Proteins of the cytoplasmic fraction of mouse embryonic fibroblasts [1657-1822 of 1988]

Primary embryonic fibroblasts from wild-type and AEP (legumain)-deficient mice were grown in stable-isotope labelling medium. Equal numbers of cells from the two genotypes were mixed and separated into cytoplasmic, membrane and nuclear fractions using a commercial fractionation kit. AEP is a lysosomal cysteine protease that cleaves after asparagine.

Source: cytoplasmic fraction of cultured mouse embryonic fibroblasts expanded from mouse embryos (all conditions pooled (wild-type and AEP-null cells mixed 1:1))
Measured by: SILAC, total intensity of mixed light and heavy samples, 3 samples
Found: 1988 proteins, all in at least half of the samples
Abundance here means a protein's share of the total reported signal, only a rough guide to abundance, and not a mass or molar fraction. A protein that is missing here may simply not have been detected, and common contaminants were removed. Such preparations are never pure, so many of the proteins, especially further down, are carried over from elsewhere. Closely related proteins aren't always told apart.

| symbol | accession | name | share (ppm) | found in |
| --- | --- | --- | --- | --- |
| Wipi2 | Q80W47 | WD repeat domain phosphoinositide-interacting protein 2 | 4.7 | 3/3 |
| Mcmbp | Q8R3C0 | Mini-chromosome maintenance complex-binding protein | 4.7 | 3/3 |
| Aif1l | Q9EQX4 | Allograft inflammatory factor 1-like | 4.7 | 2/3 |
| Ube2f | Q9CY34 | NEDD8-conjugating enzyme UBE2F | 4.6 | 3/3 |
| Homer3 | Q99JP6 | Homer protein homolog 3 | 4.6 | 2/3 |
| Smad2/Smad9 | Q62432 | Mothers against decapentaplegic homolog 2 | 4.6 | 2/3 |
| Tpr | F6ZDS4 | Nucleoprotein TPR | 4.6 | 2/3 |
| Anapc4 | Q91W96 | Anaphase-promoting complex subunit 4 | 4.6 | 2/3 |
| Ripk2 | P58801 | Receptor-interacting serine/threonine-protein kinase 2 | 4.5 | 3/3 |
| Babam2 | Q8K3W0 | BRISC and BRCA1-A complex member 2 | 4.5 | 2/3 |
| Tjp1 | P39447 | Tight junction protein 1 | 4.5 | 2/3 |
| Akt1s1 | Q9D1F4 | Proline-rich AKT1 substrate 1 | 4.4 | 2/3 |
| Prmt7 | Q922X9 | Protein arginine N-methyltransferase 7 | 4.4 | 3/3 |
| Itgb6 | Q9Z0T9 | Integrin beta-6 | 4.4 | 3/3 |
| Dtd2 | Q8BHA3 | D-aminoacyl-tRNA deacylase 2 | 4.4 | 3/3 |
| Fabp7 | P51880 | Fatty acid-binding protein, brain | 4.3 | 3/3 |
| Nampt | Q99KQ4 | Nicotinamide phosphoribosyltransferase | 4.3 | 2/3 |
| Cog6 | Q8R3I3 | Conserved oligomeric Golgi complex subunit 6 | 4.3 | 2/3 |
| Chkb | O55229 | Choline/ethanolamine kinase | 4.3 | 3/3 |
| Usp24 | B1AY13 | Ubiquitin carboxyl-terminal hydrolase 24 | 4.3 | 3/3 |
| Dnah7a | E9Q0T8 | Dynein axonemal heavy chain 7 | 4.3 | 2/3 |
| Naa16 | Q9DBB4 | N-alpha-acetyltransferase 16, NatA auxiliary subunit | 4.3 | 2/3 |
| Zwilch | Q8R060 | Protein zwilch homolog | 4.2 | 3/3 |
| Hat1 | Q8BY71 | Histone acetyltransferase type B catalytic subunit | 4.2 | 3/3 |
| Snx9 | Q91VH2 | Sorting nexin-9 | 4.2 | 2/3 |
| Tial1/Tia1 | P70318 | Nucleolysin TIAR | 4.2 | 3/3 |
| Stk38 | Q91VJ4 | Serine/threonine-protein kinase 38 | 4.2 | 2/3 |
| Pggt1b | Q8BUY9 | Geranylgeranyl transferase type-1 subunit beta | 4.2 | 2/3 |
| Isyna1 | Q9JHU9 | Inositol-3-phosphate synthase 1 | 4.2 | 3/3 |
| Smc2 | Q8CG48 | Structural maintenance of chromosomes protein 2 | 4.1 | 2/3 |
| Tma7 | Q8K003 | Translation machinery-associated protein 7 | 4.1 | 3/3 |
| Epm2aip1 | Q8VEH5 | EPM2A-interacting protein 1 | 4.1 | 3/3 |
| Ythdf3 | Q8BYK6 | YTH domain-containing family protein 3 | 4.1 | 3/3 |
| Naa20 | P61600 | N-alpha-acetyltransferase 20 | 4.1 | 3/3 |
| Pdxp | P60487 | Chronophin | 4.1 | 2/3 |
| Arsa | P50428 | Arylsulfatase A | 4.1 | 2/3 |
| Selenoo | Q9DBC0 | Protein adenylyltransferase SelO, mitochondrial | 4.1 | 3/3 |
| Brk1 | Q91VR8 | Protein BRICK1 | 4.1 | 3/3 |
| Rimoc1 | Q8BR90 | RAB7A-interacting MON1-CCZ1 complex subunit 1 | 4 | 3/3 |
| Usp7 | Q6A4J8 | Ubiquitin carboxyl-terminal hydrolase 7 | 4 | 2/3 |
| Ppp1r11 | Q8K1L5 | E3 ubiquitin-protein ligase PPP1R11 | 4 | 3/3 |
| Qtrt2 | B8ZXI1 | Queuine tRNA-ribosyltransferase accessory subunit 2 | 4 | 3/3 |
| Tollip | Q9QZ06 | Toll-interacting protein | 4 | 3/3 |
| Snu13 | Q9D0T1 | NHP2-like protein 1 | 4 | 3/3 |
| Lage3 | Q9CR70 | EKC/KEOPS complex subunit Lage3 | 4 | 3/3 |
| Hdac1 | O09106 | Histone deacetylase 1 | 4 | 2/3 |
| Nt5dc1 | Q8C5P5 | 5'-nucleotidase domain-containing protein 1 | 3.9 | 3/3 |
| Snf8 | Q9CZ28 | Vacuolar-sorting protein SNF8 | 3.9 | 3/3 |
| Commd2 | Q8BXC6 | COMM domain-containing protein 2 | 3.9 | 3/3 |
| Dynlt1 | P51807 | Dynein light chain Tctex-type 1 | 3.9 | 3/3 |
| Mob3a | Q8BSU7 | MOB kinase activator 3A | 3.8 | 2/3 |
| Ryr2 | E9Q401 | Ryanodine receptor 2 | 3.8 | 2/3 |
| Mpst | Q99J99 | 3-mercaptopyruvate sulfurtransferase | 3.8 | 3/3 |
| Dr1 | Q91WV0 | Protein Dr1 | 3.8 | 3/3 |
| Sart3 | Q9JLI8 | Spliceosome associated factor 3, U4/U6 recycling protein | 3.8 | 3/3 |
| Yrdc | Q3U5F4 | Threonylcarbamoyl-AMP synthase | 3.8 | 2/3 |
| Ston1 | Q8CDJ8 | Stonin-1 | 3.8 | 3/3 |
| Myo6 | Q64331 | Unconventional myosin-VI | 3.7 | 2/3 |
| Rbmx/Rbmxl1 | Q9WV02 | RNA-binding motif protein, X chromosome | 3.7 | 2/3 |
| Rpa2 | Q62193 | Replication protein A 32 kDa subunit | 3.7 | 3/3 |
| Ilf2 | Q9CXY6 | Interleukin enhancer-binding factor 2 | 3.7 | 3/3 |
| Dglucy | Q8BH86 | D-glutamate cyclase, mitochondrial | 3.7 | 2/3 |
| Rab32 | Q9CZE3 | Ras-related protein Rab-32 | 3.7 | 3/3 |
| Ccdc43 | Q9CR29 | Coiled-coil domain-containing protein 43 | 3.7 | 3/3 |
| Ubr1 | O70481 | E3 ubiquitin-protein ligase UBR1 | 3.6 | 2/3 |
| Prpf8 | Q99PV0 | Pre-mRNA-processing-splicing factor 8 | 3.6 | 2/3 |
| Ctsh | P49935 | Pro-cathepsin H | 3.6 | 2/3 |
| Ptges3l | Q9D9A7 | Putative protein PTGES3L | 3.6 | 3/3 |
| Grwd1 | Q810D6 | Glutamate-rich WD repeat-containing protein 1 | 3.6 | 3/3 |
| Rabep1 | O35551 | Rab GTPase-binding effector protein 1 | 3.6 | 2/3 |
| Eif4g3 | Q80XI3 | Eukaryotic translation initiation factor 4 gamma 3 | 3.6 | 2/3 |
| Srp9 | P49962 | Signal recognition particle 9 kDa protein | 3.6 | 3/3 |
| Commd1 | Q8K4M5 | COMM domain-containing protein 1 | 3.6 | 3/3 |
| Ppp6r1 | Q7TSI3 | Serine/threonine-protein phosphatase 6 regulatory subunit 1 | 3.6 | 2/3 |
| Trappc6b | Q9D289 | Trafficking protein particle complex subunit 6B | 3.6 | 3/3 |
| Mapk8 | Q91Y86 | Mitogen-activated protein kinase 8 | 3.6 | 3/3 |
| Nr2c2ap | Q3TV70 | Nuclear receptor 2C2-associated protein | 3.5 | 3/3 |
| Stard5 | Q9EPQ7 | StAR-related lipid transfer protein 5 | 3.5 | 2/3 |
| Dnaja4 | Q9JMC3 | DnaJ homolog subfamily A member 4 | 3.5 | 2/3 |
| Arf2 | Q8BSL7 | ADP-ribosylation factor 2 | 3.5 | 2/3 |
| Adprm | Q99KS6 | Manganese-dependent ADP-ribose/CDP-alcohol diphosphatase | 3.5 | 2/3 |
| Carnmt1 | Q80UY1 | Carnosine N-methyltransferase | 3.5 | 3/3 |
| Arhgef40 | Q3UPH7 | Rho guanine nucleotide exchange factor 40 | 3.5 | 2/3 |
| Hexb | P20060 | Beta-hexosaminidase subunit beta | 3.5 | 3/3 |
| Hagh | Q99KB8 | Hydroxyacylglutathione hydrolase, mitochondrial | 3.4 | 3/3 |
| Bag5 | Q8CI32 | BAG family molecular chaperone regulator 5 | 3.4 | 3/3 |
| Pus1 | Q9WU56 | Pseudouridylate synthase 1 homolog | 3.4 | 3/3 |
| Trip12 | G5E870 | E3 ubiquitin-protein ligase TRIP12 | 3.4 | 2/3 |
| Thg1l | Q9CY52 | Probable tRNA(His) guanylyltransferase | 3.4 | 2/3 |
| Kcmf1 | Q80UY2 | E3 ubiquitin-protein ligase KCMF1 | 3.4 | 2/3 |
| H2az1/H2az2 | P0C0S6 | Histone H2A.Z | 3.4 | 3/3 |
| Trappc5 | Q9CQA1 | Trafficking protein particle complex subunit 5 | 3.3 | 3/3 |
| Brcc3 | P46737 | Lys-63-specific deubiquitinase BRCC36 | 3.2 | 3/3 |
| Mob2 | Q8VI63 | MOB kinase activator 2 | 3.2 | 2/3 |
| Polr1c | P52432 | DNA-directed RNA polymerases I and III subunit RPAC1 | 3.2 | 3/3 |
| Apaf1 | O88879 | Apoptotic protease-activating factor 1 | 3.2 | 2/3 |
| Snap47 | Q8R570 | Synaptosomal-associated protein 47 | 3.1 | 3/3 |
| Tbpl1 | P62340 | TATA box-binding protein-like 1 | 3.1 | 3/3 |
| Gnai3 | Q9DC51 | Guanine nucleotide-binding protein G(i) subunit alpha-3 | 3.1 | 2/3 |
| Mlkl | Q9D2Y4 | Mixed lineage kinase domain-like protein | 3.1 | 2/3 |
| Selenom | Q8VHC3 | Selenoprotein M | 3.1 | 2/3 |
| RO60 | O08848 | RNA-binding protein Ro60 | 3.1 | 3/3 |
| Ubl7 | Q91W67 | Ubiquitin-like protein 7 | 3.1 | 3/3 |
| Cnot1 | Q6ZQ08 | CCR4-NOT transcription complex subunit 1 | 3.1 | 2/3 |
| Ap1g1 | P22892 | AP-1 complex subunit gamma-1 | 3 | 2/3 |
| Sumo1 | P63166 | Small ubiquitin-related modifier 1 | 3 | 2/3 |
| Srrt | Q99MR6 | Serrate RNA effector molecule homolog | 3 | 2/3 |
| Ndrg1 | Q62433 | Protein NDRG1 | 2.9 | 2/3 |
| Dnajb6 | O54946 | DnaJ homolog subfamily B member 6 | 2.9 | 3/3 |
| Tprg1l | Q9DBS2 | Tumor protein p63-regulated gene 1-like protein | 2.9 | 3/3 |
| Bicd2 | Q921C5 | Protein bicaudal D homolog 2 | 2.9 | 3/3 |
| Rab24 | P35290 | Ras-related protein Rab-24 | 2.9 | 2/3 |
| Ggact | Q923B0 | Gamma-glutamylaminecyclotransferase | 2.9 | 2/3 |
| Bcl2l1 | Q64373 | Bcl-2-like protein 1 | 2.9 | 2/3 |
| Cltb | Q6IRU5 | Clathrin light chain B | 2.9 | 2/3 |
| Phlda3 | Q9WV95 | Pleckstrin homology-like domain family A member 3 | 2.9 | 3/3 |
| Lsm6 | P62313 | U6 snRNA-associated Sm-like protein LSm6 | 2.9 | 3/3 |
| Aak1 | Q3UHJ0 | AP2-associated protein kinase 1 | 2.9 | 3/3 |
| Nudt16 | Q6P3D0 | U8 snoRNA-decapping enzyme | 2.8 | 3/3 |
| Ubl5 | Q9EPV8 | Ubiquitin-like protein 5 | 2.8 | 2/3 |
| Polr2g | P62488 | DNA-directed RNA polymerase II subunit RPB7 | 2.8 | 2/3 |
| Rabif | Q91X96 | Guanine nucleotide exchange factor MSS4 | 2.8 | 3/3 |
| Rab12 | P35283 | Ras-related protein Rab-12 | 2.8 | 3/3 |
| Poglut3 | G5E897 | Protein O-glucosyltransferase 3 | 2.8 | 2/3 |
| Mthfr | Q9WU20 | Methylenetetrahydrofolate reductase (NADPH) | 2.8 | 3/3 |
| Plcd3 | Q8K2J0 | 1-phosphatidylinositol 4,5-bisphosphate phosphodiesterase delta-3 | 2.7 | 2/3 |
| Ccdc6 | D3YZP9 | Coiled-coil domain-containing protein 6 | 2.7 | 2/3 |
| Plekhf1 | Q3TB82 | Pleckstrin homology domain-containing family F member 1 | 2.7 | 3/3 |
| Acbd6 | Q9D061 | Acyl-CoA-binding domain-containing protein 6 | 2.7 | 3/3 |
| Vhl | P40338 | von Hippel-Lindau disease tumor suppressor | 2.7 | 2/3 |
| Ptrhd1 | D3Z4S3 | Putative peptidyl-tRNA hydrolase PTRHD1 | 2.7 | 3/3 |
| Eny2 | Q9JIX0 | Transcription and mRNA export factor ENY2 | 2.7 | 3/3 |
| Ogfod1 | Q3U0K8 | Prolyl 3-hydroxylase OGFOD1 | 2.6 | 3/3 |
| Szrd1 | Q6NXN1 | SUZ RNA-binding domain-containing | 2.6 | 2/3 |
| Snap23 | O09044 | Synaptosomal-associated protein 23 | 2.6 | 2/3 |
| Heatr3 | Q8BQM4 | HEAT repeat-containing protein 3 | 2.6 | 2/3 |
| Spart | Q8R1X6 | Spartin | 2.6 | 2/3 |
| Akt2 | Q60823 | RAC-beta serine/threonine-protein kinase | 2.6 | 2/3 |
| Drap1 | Q9D6N5 | Dr1-associated corepressor | 2.6 | 2/3 |
| Man2b2 | O54782 | Epididymis-specific alpha-mannosidase | 2.6 | 2/3 |
| Scrn3 | Q3TMH2 | Secernin-3 | 2.6 | 2/3 |
| Clip2 | Q9Z0H8 | CAP-Gly domain-containing linker protein 2 | 2.6 | 2/3 |
| Ccnd2 | P30280 | G1/S-specific cyclin-D2 | 2.6 | 3/3 |
| Fxr1 | Q61584 | RNA-binding protein FXR1 | 2.5 | 2/3 |
| Q8WUR0 | Q8WUR0 | Protein C19orf12 homolog | 2.5 | 3/3 |
| Thtpa | Q8JZL3 | Thiamine-triphosphatase | 2.5 | 2/3 |
| Rrp1 | P56183 | Ribosomal RNA processing protein 1 homolog A | 2.5 | 2/3 |
| Gtf2f2 | Q8R0A0 | General transcription factor IIF subunit 2 | 2.5 | 2/3 |
| Dnajb1 | Q9QYJ3 | DnaJ homolog subfamily B member 1 | 2.5 | 2/3 |
| Sumf2 | Q8BPG6 | Inactive C-alpha-formylglycine-generating enzyme 2 | 2.5 | 2/3 |
| Abcf3 | Q8K268 | ATP-binding cassette sub-family F member 3 | 2.4 | 2/3 |
| Trip6 | Q9Z1Y4 | Thyroid receptor-interacting protein 6 | 2.4 | 2/3 |
| Dhx36 | Q8VHK9 | ATP-dependent DNA/RNA helicase DHX36 | 2.4 | 3/3 |
| Luc7l2/Luc7l | Q7TNC4 | Putative RNA-binding protein Luc7-like 2 | 2.4 | 2/3 |
| Ppp6r3 | Q922D4 | Serine/threonine-protein phosphatase 6 regulatory subunit 3 | 2.4 | 2/3 |
| Prorsd1 | Q9D820 | Prolyl-tRNA synthetase associated domain-containing protein 1 | 2.4 | 2/3 |
| Ahcyl2 | Q68FL4 | Putative adenosylhomocysteinase 3 | 2.4 | 2/3 |
| Spag7 | Q7TNE3 | Sperm-associated antigen 7 | 2.4 | 3/3 |
| Mtrr | Q8C1A3 | Methionine synthase reductase | 2.4 | 2/3 |
| Ankrd13a | Q80UP5 | Ankyrin repeat domain-containing protein 13A | 2.4 | 2/3 |
| Dpp7 | Q9ET22 | Dipeptidyl peptidase 2 | 2.4 | 2/3 |
| Natd1 | Q9DBW3 | Protein NATD1 | 2.4 | 3/3 |
| Minpp1 | Q9Z2L6 | Multiple inositol polyphosphate phosphatase 1 | 2.4 | 2/3 |
| Ap3m1 | Q9JKC8 | AP-3 complex subunit mu-1 | 2.4 | 2/3 |
| Ntaq1 | Q80WB5 | Protein N-terminal glutamine amidohydrolase | 2.3 | 2/3 |
| Lama4 | P97927 | Laminin subunit alpha-4 | 2.3 | 2/3 |